Proteome of untreated 3D-cultured human SKOV-3 ovarian cancer stem-like cells (1 to 477 of 954)

SKOV-3 is a human ovarian adenocarcinoma cell line. Here it was grown in three-dimensional culture to enrich for stem-like cells and profiled without drug treatment, as the control for an experiment with mDivi-1. mDivi-1 is a small molecule reported to inhibit the mitochondrial fission GTPase DRP1. Proteins were measured by label-free LC-MS/MS using spectral counts.

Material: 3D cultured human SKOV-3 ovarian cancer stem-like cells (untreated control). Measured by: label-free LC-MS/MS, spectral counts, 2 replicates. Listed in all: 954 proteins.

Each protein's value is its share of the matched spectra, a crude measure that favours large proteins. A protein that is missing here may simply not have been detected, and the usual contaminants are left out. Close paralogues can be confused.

{"Symbol": "HSPD1", "Share (ppm)": 13000}
{"Symbol": "ENO1", "Share (ppm)": 11000}
{"Symbol": "PFN1", "Share (ppm)": 10000}
{"Symbol": "TPI1", "Share (ppm)": 10000}
{"Symbol": "PPIAL4E/PPIAL4H/PPIAL4C/…", "Share (ppm)": 9700}
{"Symbol": "TPM3", "Share (ppm)": 9400}
{"Symbol": "NPM1", "Share (ppm)": 8900}
{"Symbol": "CFL1", "Share (ppm)": 7900}
{"Symbol": "RPS21", "Share (ppm)": 7500}
{"Symbol": "HSPE1", "Share (ppm)": 7200}
{"Symbol": "HMGB1P1/HMGB1/SP100", "Share (ppm)": 6800}
{"Symbol": "PDIA3", "Share (ppm)": 6300}
{"Symbol": "GAPDHS/GAPDH", "Share (ppm)": 6000}
{"Symbol": "RPS12", "Share (ppm)": 5900}
{"Symbol": "RPS17", "Share (ppm)": 5800}
{"Symbol": "VCL", "Share (ppm)": 5700}
{"Symbol": "MIF", "Share (ppm)": 5600}
{"Symbol": "PGK1/PGK2", "Share (ppm)": 5600}
{"Symbol": "TPM4", "Share (ppm)": 5500}
{"Symbol": "KHSRP", "Share (ppm)": 5400}
{"Symbol": "PARK7", "Share (ppm)": 5400}
{"Symbol": "STIP1", "Share (ppm)": 5300}
{"Symbol": "MDH2", "Share (ppm)": 5100}
{"Symbol": "JPT2", "Share (ppm)": 4800}
{"Symbol": "SRP14", "Share (ppm)": 4700}
{"Symbol": "ATP5PD", "Share (ppm)": 4600}
{"Symbol": "STMN1", "Share (ppm)": 4600}
{"Symbol": "TMSB4X", "Share (ppm)": 4600}
{"Symbol": "HSPA8", "Share (ppm)": 4500}
{"Symbol": "ATP5F1B", "Share (ppm)": 4300}
{"Symbol": "EIF4EBP1", "Share (ppm)": 4300}
{"Symbol": "RPLP2", "Share (ppm)": 4200}
{"Symbol": "SOD1", "Share (ppm)": 4100}
{"Symbol": "RPS19", "Share (ppm)": 4000}
{"Symbol": "HSPA5", "Share (ppm)": 3900}
{"Symbol": "H1-4/H1-1", "Share (ppm)": 3900}
{"Symbol": "PKM", "Share (ppm)": 3800}
{"Symbol": "AK2", "Share (ppm)": 3800}
{"Symbol": "RPL23A", "Share (ppm)": 3800}
{"Symbol": "SERPINH1", "Share (ppm)": 3800}
{"Symbol": "PABPC1", "Share (ppm)": 3700}
{"Symbol": "RPL21", "Share (ppm)": 3700}
{"Symbol": "ATP5PO", "Share (ppm)": 3700}
{"Symbol": "NME2P1/NME1/NME2", "Share (ppm)": 3600}
{"Symbol": "MANF", "Share (ppm)": 3600}
{"Symbol": "RPS7", "Share (ppm)": 3500}
{"Symbol": "PEBP1", "Share (ppm)": 3500}
{"Symbol": "PRDX5", "Share (ppm)": 3200}
{"Symbol": "ATP5F1A", "Share (ppm)": 3100}
{"Symbol": "RPL13", "Share (ppm)": 3100}
{"Symbol": "ERP29", "Share (ppm)": 3100}
{"Symbol": "SNCG", "Share (ppm)": 3000}
{"Symbol": "IGF2BP1", "Share (ppm)": 3000}
{"Symbol": "H2BK1/H2BC11/H2BC17/…", "Share (ppm)": 2900}
{"Symbol": "RPS18", "Share (ppm)": 2900}
{"Symbol": "HDGF", "Share (ppm)": 2900}
{"Symbol": "HSPB1", "Share (ppm)": 2900}
{"Symbol": "TPD52L2", "Share (ppm)": 2900}
{"Symbol": "UBAP2L", "Share (ppm)": 2900}
{"Symbol": "PRDX1/PRDX4", "Share (ppm)": 2900}
{"Symbol": "BTF3", "Share (ppm)": 2700}
{"Symbol": "PDCD5", "Share (ppm)": 2700}
{"Symbol": "HSPA9", "Share (ppm)": 2700}
{"Symbol": "PFDN6", "Share (ppm)": 2700}
{"Symbol": "COX5A", "Share (ppm)": 2700}
{"Symbol": "EEF1A1", "Share (ppm)": 2600}
{"Symbol": "PGAM2/PGAM1/PGAM4", "Share (ppm)": 2600}
{"Symbol": "RPL23", "Share (ppm)": 2600}
{"Symbol": "RPL7A", "Share (ppm)": 2600}
{"Symbol": "C12orf57", "Share (ppm)": 2600}
{"Symbol": "RPS6", "Share (ppm)": 2500}
{"Symbol": "SRSF1", "Share (ppm)": 2500}
{"Symbol": "JPT1", "Share (ppm)": 2500}
{"Symbol": "TAGLN2/TAGLN3", "Share (ppm)": 2400}
{"Symbol": "LGALS1", "Share (ppm)": 2400}
{"Symbol": "ANXA1", "Share (ppm)": 2400}
{"Symbol": "RPS24", "Share (ppm)": 2400}
{"Symbol": "YBX1", "Share (ppm)": 2400}
{"Symbol": "FABP5P3/FABP5", "Share (ppm)": 2300}
{"Symbol": "SNRPD2", "Share (ppm)": 2300}
{"Symbol": "RPL38", "Share (ppm)": 2300}
{"Symbol": "HNRNPM", "Share (ppm)": 2300}
{"Symbol": "HINT1", "Share (ppm)": 2300}
{"Symbol": "ST13/ST13P4/ST13P5", "Share (ppm)": 2300}
{"Symbol": "H1-5", "Share (ppm)": 2300}
{"Symbol": "RPL32", "Share (ppm)": 2300}
{"Symbol": "FKBP3", "Share (ppm)": 2300}
{"Symbol": "MAP4", "Share (ppm)": 2200}
{"Symbol": "HMGB2", "Share (ppm)": 2200}
{"Symbol": "SFPQ", "Share (ppm)": 2200}
{"Symbol": "RPS15", "Share (ppm)": 2200}
{"Symbol": "PDAP1", "Share (ppm)": 2200}
{"Symbol": "RPL12", "Share (ppm)": 2100}
{"Symbol": "MIX23", "Share (ppm)": 2100}
{"Symbol": "PSAP", "Share (ppm)": 2000}
{"Symbol": "ETFA", "Share (ppm)": 2000}
{"Symbol": "TMSB10", "Share (ppm)": 2000}
{"Symbol": "SARNP", "Share (ppm)": 2000}
{"Symbol": "CACYBP", "Share (ppm)": 2000}
{"Symbol": "CDV3", "Share (ppm)": 2000}
{"Symbol": "TCEA1", "Share (ppm)": 2000}
{"Symbol": "ATP5ME", "Share (ppm)": 2000}
{"Symbol": "NONO", "Share (ppm)": 2000}
{"Symbol": "PRDX2", "Share (ppm)": 2000}
{"Symbol": "H1-10", "Share (ppm)": 2000}
{"Symbol": "PSMC3", "Share (ppm)": 2000}
{"Symbol": "UCHL1", "Share (ppm)": 2000}
{"Symbol": "TIMM10", "Share (ppm)": 2000}
{"Symbol": "SF1", "Share (ppm)": 2000}
{"Symbol": "RPL17-C18orf32", "Share (ppm)": 1900}
{"Symbol": "RPL8", "Share (ppm)": 1900}
{"Symbol": "AK1", "Share (ppm)": 1900}
{"Symbol": "PHB1", "Share (ppm)": 1900}
{"Symbol": "RPS3A", "Share (ppm)": 1900}
{"Symbol": "HNRNPD", "Share (ppm)": 1900}
{"Symbol": "NUCKS1", "Share (ppm)": 1900}
{"Symbol": "CCT2", "Share (ppm)": 1800}
{"Symbol": "RANBP1", "Share (ppm)": 1800}
{"Symbol": "PRDX3", "Share (ppm)": 1800}
{"Symbol": "SCP2", "Share (ppm)": 1800}
{"Symbol": "EIF5A/EIF5AL1", "Share (ppm)": 1800}
{"Symbol": "SNCA/SNCB", "Share (ppm)": 1800}
{"Symbol": "PFDN2", "Share (ppm)": 1800}
{"Symbol": "GATAD2B", "Share (ppm)": 1800}
{"Symbol": "NDUFA5", "Share (ppm)": 1700}
{"Symbol": "MRPL12", "Share (ppm)": 1700}
{"Symbol": "DUT", "Share (ppm)": 1700}
{"Symbol": "MYL6", "Share (ppm)": 1700}
{"Symbol": "PA2G4", "Share (ppm)": 1700}
{"Symbol": "PSMC6", "Share (ppm)": 1700}
{"Symbol": "RPS28", "Share (ppm)": 1700}
{"Symbol": "FUBP1", "Share (ppm)": 1700}
{"Symbol": "RPS16", "Share (ppm)": 1700}
{"Symbol": "SRRM2", "Share (ppm)": 1700}
{"Symbol": "RPL30", "Share (ppm)": 1700}
{"Symbol": "PLIN3", "Share (ppm)": 1700}
{"Symbol": "MARCKSL1", "Share (ppm)": 1700}
{"Symbol": "SERBP1", "Share (ppm)": 1700}
{"Symbol": "PCNP", "Share (ppm)": 1700}
{"Symbol": "VDAC1", "Share (ppm)": 1700}
{"Symbol": "HNRNPH1", "Share (ppm)": 1700}
{"Symbol": "HNRNPK", "Share (ppm)": 1700}
{"Symbol": "TBCA", "Share (ppm)": 1700}
{"Symbol": "RPS11", "Share (ppm)": 1700}
{"Symbol": "POTEF", "Share (ppm)": 1700}
{"Symbol": "PSIP1", "Share (ppm)": 1700}
{"Symbol": "ECHS1", "Share (ppm)": 1600}
{"Symbol": "PSME1", "Share (ppm)": 1600}
{"Symbol": "ENSA", "Share (ppm)": 1600}
{"Symbol": "RPS25", "Share (ppm)": 1600}
{"Symbol": "PTMA", "Share (ppm)": 1600}
{"Symbol": "PPIB", "Share (ppm)": 1600}
{"Symbol": "LRRC59", "Share (ppm)": 1500}
{"Symbol": "CBR1", "Share (ppm)": 1500}
{"Symbol": "RPL11", "Share (ppm)": 1500}
{"Symbol": "ALYREF", "Share (ppm)": 1500}
{"Symbol": "FKBP1A/FKBP1C", "Share (ppm)": 1500}
{"Symbol": "ALDOC", "Share (ppm)": 1500}
{"Symbol": "HNRNPA2B1", "Share (ppm)": 1500}
{"Symbol": "S100A11", "Share (ppm)": 1500}
{"Symbol": "RPS10/RPS10P5", "Share (ppm)": 1500}
{"Symbol": "PTMS", "Share (ppm)": 1500}
{"Symbol": "RPL26", "Share (ppm)": 1500}
{"Symbol": "RPS14", "Share (ppm)": 1500}
{"Symbol": "RPL24", "Share (ppm)": 1400}
{"Symbol": "AIMP1", "Share (ppm)": 1400}
{"Symbol": "POLDIP3", "Share (ppm)": 1400}
{"Symbol": "HMGB3", "Share (ppm)": 1400}
{"Symbol": "ETFB", "Share (ppm)": 1400}
{"Symbol": "HNRNPCL2/HNRNPCL3", "Share (ppm)": 1400}
{"Symbol": "HMGA2", "Share (ppm)": 1400}
{"Symbol": "SNRPD3", "Share (ppm)": 1400}
{"Symbol": "PRCC", "Share (ppm)": 1400}
{"Symbol": "UQCRB", "Share (ppm)": 1400}
{"Symbol": "RPL36", "Share (ppm)": 1400}
{"Symbol": "HNRNPAB", "Share (ppm)": 1400}
{"Symbol": "SRSF2/SRSF8", "Share (ppm)": 1400}
{"Symbol": "LSM4", "Share (ppm)": 1400}
{"Symbol": "QKI", "Share (ppm)": 1400}
{"Symbol": "PIN1P1/PIN1", "Share (ppm)": 1400}
{"Symbol": "PHGDH", "Share (ppm)": 1400}
{"Symbol": "FAU", "Share (ppm)": 1400}
{"Symbol": "SSBP1", "Share (ppm)": 1400}
{"Symbol": "MRPL11", "Share (ppm)": 1400}
{"Symbol": "SRSF3", "Share (ppm)": 1400}
{"Symbol": "VBP1", "Share (ppm)": 1400}
{"Symbol": "HNRNPA1L3/HNRNPA1", "Share (ppm)": 1400}
{"Symbol": "PFDN5", "Share (ppm)": 1400}
{"Symbol": "CRIP2", "Share (ppm)": 1400}
{"Symbol": "ACAT1", "Share (ppm)": 1400}
{"Symbol": "SNRPB/SNRPN", "Share (ppm)": 1400}
{"Symbol": "PFDN1", "Share (ppm)": 1400}
{"Symbol": "RPS2", "Share (ppm)": 1400}
{"Symbol": "TIMM10B", "Share (ppm)": 1400}
{"Symbol": "PYM1", "Share (ppm)": 1300}
{"Symbol": "NCL", "Share (ppm)": 1300}
{"Symbol": "NDUFA2", "Share (ppm)": 1300}
{"Symbol": "RPL10/RPL10L", "Share (ppm)": 1300}
{"Symbol": "STOML2", "Share (ppm)": 1300}
{"Symbol": "TXNDC5", "Share (ppm)": 1300}
{"Symbol": "CCDC124", "Share (ppm)": 1300}
{"Symbol": "VCP", "Share (ppm)": 1300}
{"Symbol": "TPM2", "Share (ppm)": 1300}
{"Symbol": "RPL27", "Share (ppm)": 1300}
{"Symbol": "TOMM34", "Share (ppm)": 1300}
{"Symbol": "HSD17B10", "Share (ppm)": 1300}
{"Symbol": "CNN2", "Share (ppm)": 1300}
{"Symbol": "CNN3", "Share (ppm)": 1300}
{"Symbol": "ACAA2", "Share (ppm)": 1200}
{"Symbol": "SEPTIN7", "Share (ppm)": 1200}
{"Symbol": "ANXA2P2", "Share (ppm)": 1200}
{"Symbol": "PSMC5", "Share (ppm)": 1200}
{"Symbol": "HMGA1", "Share (ppm)": 1200}
{"Symbol": "PPA1", "Share (ppm)": 1200}
{"Symbol": "GTF2F1", "Share (ppm)": 1200}
{"Symbol": "RPL10A", "Share (ppm)": 1200}
{"Symbol": "PCBP1", "Share (ppm)": 1200}
{"Symbol": "GATD3", "Share (ppm)": 1200}
{"Symbol": "RPS8", "Share (ppm)": 1200}
{"Symbol": "RPLP1", "Share (ppm)": 1200}
{"Symbol": "TMPO", "Share (ppm)": 1200}
{"Symbol": "TCOF1", "Share (ppm)": 1200}
{"Symbol": "ATP5PF", "Share (ppm)": 1100}
{"Symbol": "BACC1", "Share (ppm)": 1100}
{"Symbol": "SHMT2", "Share (ppm)": 1100}
{"Symbol": "NDUFB10", "Share (ppm)": 1100}
{"Symbol": "GRPEL1", "Share (ppm)": 1100}
{"Symbol": "LRRC47", "Share (ppm)": 1100}
{"Symbol": "HADHA", "Share (ppm)": 1100}
{"Symbol": "PSMA7/PSMA8", "Share (ppm)": 1100}
{"Symbol": "GLO1", "Share (ppm)": 1100}
{"Symbol": "CSTF2", "Share (ppm)": 1100}
{"Symbol": "NDUFA7", "Share (ppm)": 1100}
{"Symbol": "MCRIP1", "Share (ppm)": 1100}
{"Symbol": "LAP3", "Share (ppm)": 1100}
{"Symbol": "EDF1", "Share (ppm)": 1100}
{"Symbol": "GADD45GIP1", "Share (ppm)": 1100}
{"Symbol": "PSMA1", "Share (ppm)": 1100}
{"Symbol": "DPY30", "Share (ppm)": 1100}
{"Symbol": "SMAP", "Share (ppm)": 1100}
{"Symbol": "HGF", "Share (ppm)": 1100}
{"Symbol": "RPS5", "Share (ppm)": 1100}
{"Symbol": "TXNDC17", "Share (ppm)": 1100}
{"Symbol": "CLTA", "Share (ppm)": 1100}
{"Symbol": "PPIF", "Share (ppm)": 1100}
{"Symbol": "RPL29", "Share (ppm)": 1100}
{"Symbol": "RAVER1", "Share (ppm)": 1100}
{"Symbol": "PSPC1", "Share (ppm)": 1100}
{"Symbol": "BOLA2", "Share (ppm)": 1100}
{"Symbol": "CBX3", "Share (ppm)": 1100}
{"Symbol": "MTHFD2", "Share (ppm)": 1100}
{"Symbol": "NOLC1", "Share (ppm)": 1100}
{"Symbol": "RPL6", "Share (ppm)": 1100}
{"Symbol": "TFAM", "Share (ppm)": 1100}
{"Symbol": "RPL31", "Share (ppm)": 1100}
{"Symbol": "PLIN2", "Share (ppm)": 990}
{"Symbol": "CCT5", "Share (ppm)": 990}
{"Symbol": "DSTN", "Share (ppm)": 990}
{"Symbol": "CUTA", "Share (ppm)": 990}
{"Symbol": "COX5B", "Share (ppm)": 980}
{"Symbol": "KGD4", "Share (ppm)": 980}
{"Symbol": "TUFM", "Share (ppm)": 980}
{"Symbol": "ATIC", "Share (ppm)": 980}
{"Symbol": "DYNLRB2/DYNLRB1", "Share (ppm)": 980}
{"Symbol": "EIF1", "Share (ppm)": 980}
{"Symbol": "RBM3", "Share (ppm)": 980}
{"Symbol": "MRPS7", "Share (ppm)": 980}
{"Symbol": "P4HB", "Share (ppm)": 980}
{"Symbol": "RPL37AP8/RPL37A", "Share (ppm)": 980}
{"Symbol": "RPL27A", "Share (ppm)": 980}
{"Symbol": "SPAG7", "Share (ppm)": 980}
{"Symbol": "SLIRP", "Share (ppm)": 980}
{"Symbol": "HSPA1A/HSPA1B", "Share (ppm)": 980}
{"Symbol": "NUCB1", "Share (ppm)": 980}
{"Symbol": "FAM136A", "Share (ppm)": 980}
{"Symbol": "ATOX1", "Share (ppm)": 980}
{"Symbol": "RPL4", "Share (ppm)": 970}
{"Symbol": "PSMC4", "Share (ppm)": 920}
{"Symbol": "CHTOP", "Share (ppm)": 910}
{"Symbol": "SEPTIN2", "Share (ppm)": 910}
{"Symbol": "HCFC1", "Share (ppm)": 910}
{"Symbol": "EIF4H", "Share (ppm)": 910}
{"Symbol": "FH", "Share (ppm)": 910}
{"Symbol": "RPL18A", "Share (ppm)": 910}
{"Symbol": "ATP6V1G1/ATP6V1G2", "Share (ppm)": 910}
{"Symbol": "AKR1C8/AKR1C3", "Share (ppm)": 910}
{"Symbol": "PIN4", "Share (ppm)": 910}
{"Symbol": "SRP9", "Share (ppm)": 910}
{"Symbol": "RPL28", "Share (ppm)": 910}
{"Symbol": "RPL35", "Share (ppm)": 910}
{"Symbol": "GPKOW", "Share (ppm)": 910}
{"Symbol": "EEF1D", "Share (ppm)": 910}
{"Symbol": "BANF1", "Share (ppm)": 910}
{"Symbol": "LASP1", "Share (ppm)": 910}
{"Symbol": "UBL4A", "Share (ppm)": 910}
{"Symbol": "NDUFA8", "Share (ppm)": 910}
{"Symbol": "MRPL14", "Share (ppm)": 910}
{"Symbol": "RPS20", "Share (ppm)": 910}
{"Symbol": "H4C1", "Share (ppm)": 910}
{"Symbol": "CCT6A/CCT6B", "Share (ppm)": 900}
{"Symbol": "LDHA", "Share (ppm)": 900}
{"Symbol": "G3BP1", "Share (ppm)": 900}
{"Symbol": "PSMC2", "Share (ppm)": 900}
{"Symbol": "SEPTIN9", "Share (ppm)": 900}
{"Symbol": "HNRNPA0", "Share (ppm)": 900}
{"Symbol": "NELFE", "Share (ppm)": 900}
{"Symbol": "S100A4", "Share (ppm)": 900}
{"Symbol": "RPL7", "Share (ppm)": 900}
{"Symbol": "SF3B5", "Share (ppm)": 840}
{"Symbol": "PHF5A", "Share (ppm)": 840}
{"Symbol": "PHB2", "Share (ppm)": 840}
{"Symbol": "PHPT1", "Share (ppm)": 830}
{"Symbol": "CMPK1", "Share (ppm)": 830}
{"Symbol": "UBQLN4", "Share (ppm)": 830}
{"Symbol": "SUMO3/SUMO2/SUMO4", "Share (ppm)": 830}
{"Symbol": "PPP1R2/PPP1R2B", "Share (ppm)": 830}
{"Symbol": "RPL19", "Share (ppm)": 830}
{"Symbol": "NIN", "Share (ppm)": 830}
{"Symbol": "STAU1", "Share (ppm)": 830}
{"Symbol": "TKT", "Share (ppm)": 830}
{"Symbol": "TIMM8A", "Share (ppm)": 830}
{"Symbol": "BOLA1", "Share (ppm)": 830}
{"Symbol": "COX6B1", "Share (ppm)": 830}
{"Symbol": "DDAH2", "Share (ppm)": 830}
{"Symbol": "YWHAZ", "Share (ppm)": 830}
{"Symbol": "MDH1", "Share (ppm)": 830}
{"Symbol": "SNRPA", "Share (ppm)": 830}
{"Symbol": "CYCS", "Share (ppm)": 830}
{"Symbol": "TPD52", "Share (ppm)": 830}
{"Symbol": "LSM5", "Share (ppm)": 830}
{"Symbol": "DERPC", "Share (ppm)": 830}
{"Symbol": "RBM4", "Share (ppm)": 830}
{"Symbol": "SNAP29", "Share (ppm)": 830}
{"Symbol": "ZYX", "Share (ppm)": 830}
{"Symbol": "PRDX6", "Share (ppm)": 830}
{"Symbol": "RPS13", "Share (ppm)": 830}
{"Symbol": "IMPDH2", "Share (ppm)": 830}
{"Symbol": "YAP1", "Share (ppm)": 830}
{"Symbol": "MRPL53", "Share (ppm)": 770}
{"Symbol": "KIAA1143", "Share (ppm)": 760}
{"Symbol": "NDUFAF2", "Share (ppm)": 760}
{"Symbol": "H2AC11/H2AC7/H2AC20/…", "Share (ppm)": 760}
{"Symbol": "HADH", "Share (ppm)": 760}
{"Symbol": "H1-2", "Share (ppm)": 760}
{"Symbol": "H1-3", "Share (ppm)": 760}
{"Symbol": "UQCRHL/UQCRH", "Share (ppm)": 760}
{"Symbol": "RPS23", "Share (ppm)": 760}
{"Symbol": "TRMT112", "Share (ppm)": 760}
{"Symbol": "PDHB", "Share (ppm)": 760}
{"Symbol": "MRPL52", "Share (ppm)": 760}
{"Symbol": "RNPS1", "Share (ppm)": 760}
{"Symbol": "RPL3/RPL3L", "Share (ppm)": 760}
{"Symbol": "TIMM8B", "Share (ppm)": 760}
{"Symbol": "BASP1", "Share (ppm)": 760}
{"Symbol": "SNW1", "Share (ppm)": 760}
{"Symbol": "ATXN2L", "Share (ppm)": 760}
{"Symbol": "SDF2L1", "Share (ppm)": 750}
{"Symbol": "TXNDC12", "Share (ppm)": 750}
{"Symbol": "RPS4Y1/RPS4X/RPS4Y2", "Share (ppm)": 750}
{"Symbol": "IGFBP2", "Share (ppm)": 750}
{"Symbol": "RAN", "Share (ppm)": 750}
{"Symbol": "RIDA", "Share (ppm)": 750}
{"Symbol": "POLR1G", "Share (ppm)": 750}
{"Symbol": "PNP", "Share (ppm)": 750}
{"Symbol": "PTBP1", "Share (ppm)": 750}
{"Symbol": "CCDC12", "Share (ppm)": 750}
{"Symbol": "TRIM28", "Share (ppm)": 750}
{"Symbol": "AKR1A1", "Share (ppm)": 750}
{"Symbol": "DTYMK", "Share (ppm)": 740}
{"Symbol": "PTRHD1", "Share (ppm)": 690}
{"Symbol": "CRABP2", "Share (ppm)": 690}
{"Symbol": "TOMM70", "Share (ppm)": 690}
{"Symbol": "COA4", "Share (ppm)": 690}
{"Symbol": "PSAT1", "Share (ppm)": 690}
{"Symbol": "CHCHD3", "Share (ppm)": 690}
{"Symbol": "TALDO1", "Share (ppm)": 690}
{"Symbol": "PSMD9", "Share (ppm)": 680}
{"Symbol": "PDIA6", "Share (ppm)": 680}
{"Symbol": "MCTS2/MCTS1", "Share (ppm)": 680}
{"Symbol": "PRRC2A", "Share (ppm)": 680}
{"Symbol": "MRPS18C", "Share (ppm)": 680}
{"Symbol": "TRUB1", "Share (ppm)": 680}
{"Symbol": "PPP1R1B", "Share (ppm)": 680}
{"Symbol": "COX7C", "Share (ppm)": 680}
{"Symbol": "RPSA", "Share (ppm)": 680}
{"Symbol": "COA6", "Share (ppm)": 680}
{"Symbol": "UQCRFS1P1/UQCRFS1", "Share (ppm)": 680}
{"Symbol": "SELENOH", "Share (ppm)": 680}
{"Symbol": "SRP19", "Share (ppm)": 680}
{"Symbol": "CHMP1A", "Share (ppm)": 680}
{"Symbol": "PSMD4", "Share (ppm)": 680}
{"Symbol": "TIMM9", "Share (ppm)": 680}
{"Symbol": "LAMTOR5", "Share (ppm)": 680}
{"Symbol": "CWC15", "Share (ppm)": 680}
{"Symbol": "SNRPC", "Share (ppm)": 680}
{"Symbol": "RPL36A/RPL36AL", "Share (ppm)": 680}
{"Symbol": "MBNL1/MBNL3", "Share (ppm)": 680}
{"Symbol": "BLVRB", "Share (ppm)": 680}
{"Symbol": "TIMM13", "Share (ppm)": 680}
{"Symbol": "CLIC1", "Share (ppm)": 680}
{"Symbol": "TMEM263", "Share (ppm)": 680}
{"Symbol": "MTPN", "Share (ppm)": 680}
{"Symbol": "ENY2", "Share (ppm)": 680}
{"Symbol": "EEF2", "Share (ppm)": 680}
{"Symbol": "RPS3", "Share (ppm)": 680}
{"Symbol": "RPS27A", "Share (ppm)": 680}
{"Symbol": "TXLNA", "Share (ppm)": 680}
{"Symbol": "RPL22", "Share (ppm)": 680}
{"Symbol": "CTTN", "Share (ppm)": 680}
{"Symbol": "SNRPGP15/SNRPG", "Share (ppm)": 680}
{"Symbol": "MRPS23", "Share (ppm)": 680}
{"Symbol": "RPS29", "Share (ppm)": 680}
{"Symbol": "MRPS11", "Share (ppm)": 670}
{"Symbol": "TAF10", "Share (ppm)": 670}
{"Symbol": "CTSD", "Share (ppm)": 670}
{"Symbol": "NIPSNAP1", "Share (ppm)": 670}
{"Symbol": "ACOT13", "Share (ppm)": 670}
{"Symbol": "ECH1", "Share (ppm)": 620}
{"Symbol": "PAFAH1B3", "Share (ppm)": 610}
{"Symbol": "NHERF1", "Share (ppm)": 610}
{"Symbol": "NUTF2", "Share (ppm)": 610}
{"Symbol": "DCTN2", "Share (ppm)": 610}
{"Symbol": "SEPHS1", "Share (ppm)": 610}
{"Symbol": "CIRBP", "Share (ppm)": 610}
{"Symbol": "TWSG1", "Share (ppm)": 610}
{"Symbol": "SNU13", "Share (ppm)": 610}
{"Symbol": "RUVBL2", "Share (ppm)": 610}
{"Symbol": "CLIC2/CLIC6/CLIC5/…", "Share (ppm)": 610}
{"Symbol": "CARHSP1", "Share (ppm)": 610}
{"Symbol": "NTPCR", "Share (ppm)": 610}
{"Symbol": "GMFG/GMFB", "Share (ppm)": 610}
{"Symbol": "RPL9", "Share (ppm)": 610}
{"Symbol": "RPL34", "Share (ppm)": 600}
{"Symbol": "LSM6", "Share (ppm)": 600}
{"Symbol": "MRPL41", "Share (ppm)": 600}
{"Symbol": "TCEAL4/TCEAL2", "Share (ppm)": 600}
{"Symbol": "PLPBP", "Share (ppm)": 600}
{"Symbol": "PAM16", "Share (ppm)": 600}
{"Symbol": "CALR", "Share (ppm)": 600}
{"Symbol": "DNAJC8", "Share (ppm)": 600}
{"Symbol": "SH3GLB2", "Share (ppm)": 600}
{"Symbol": "NSFL1C", "Share (ppm)": 600}
{"Symbol": "LIN28A", "Share (ppm)": 600}
{"Symbol": "FLYWCH1/FLYWCH2", "Share (ppm)": 600}
{"Symbol": "WBP11", "Share (ppm)": 600}
{"Symbol": "CHMP5", "Share (ppm)": 600}
{"Symbol": "CDC5L", "Share (ppm)": 600}
{"Symbol": "TRIR", "Share (ppm)": 600}
{"Symbol": "NAA50", "Share (ppm)": 600}
{"Symbol": "ERH", "Share (ppm)": 600}
{"Symbol": "OCIAD1", "Share (ppm)": 600}
{"Symbol": "FKBP10", "Share (ppm)": 600}
{"Symbol": "SH3GL1/SH3GL2/SH3GL3", "Share (ppm)": 600}
{"Symbol": "SBDS", "Share (ppm)": 600}
{"Symbol": "SNAPIN", "Share (ppm)": 600}
{"Symbol": "PCBD1", "Share (ppm)": 600}
{"Symbol": "GSTP1", "Share (ppm)": 600}
{"Symbol": "COA7", "Share (ppm)": 600}
{"Symbol": "SOD2", "Share (ppm)": 600}
{"Symbol": "C1orf198", "Share (ppm)": 600}
{"Symbol": "UBE2V2", "Share (ppm)": 600}
{"Symbol": "EIF1AY/EIF1AX", "Share (ppm)": 600}
{"Symbol": "CMC1", "Share (ppm)": 600}
{"Symbol": "RPS15A", "Share (ppm)": 600}
{"Symbol": "SNRPF", "Share (ppm)": 600}
{"Symbol": "ATP6V1E1/ATP6V1E2", "Share (ppm)": 600}
{"Symbol": "NDUFS6", "Share (ppm)": 600}
{"Symbol": "BTF3L4", "Share (ppm)": 600}
{"Symbol": "NOP16", "Share (ppm)": 600}
{"Symbol": "EIF3G", "Share (ppm)": 600}
{"Symbol": "NUP50", "Share (ppm)": 600}
{"Symbol": "HADHB", "Share (ppm)": 530}
{"Symbol": "ACADM", "Share (ppm)": 530}
{"Symbol": "TPM1", "Share (ppm)": 530}
{"Symbol": "TRIAP1", "Share (ppm)": 530}
{"Symbol": "APRT", "Share (ppm)": 530}
{"Symbol": "GSR", "Share (ppm)": 530}

Glycolytic enzymes (enolase, triosephosphate isomerase, phosphoglycerate kinase, pyruvate kinase) rank near the top alongside the mitochondrial chaperonins HSP60 and HSP10 and several ATP synthase subunits. Actin-regulating proteins such as profilin-1, cofilin-1 and tropomyosins are also prominent. Values are each protein's share of total spectral counts, not absolute amounts. Spectral counts favour large proteins, which yield more peptides, so ribosomal and other small proteins may be ranked lower than their molar amounts would place them.